**Daphnia magna APZ42_026626, Protein RCC2**

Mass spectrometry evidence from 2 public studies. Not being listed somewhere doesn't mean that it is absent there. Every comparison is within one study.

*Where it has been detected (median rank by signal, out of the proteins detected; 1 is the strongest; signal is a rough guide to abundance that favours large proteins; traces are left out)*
gut: #1300 of 5000 (1 study)
whole body: #1200 of 4400 (1 study)
whole organism: #1400 of 2300 (1 study)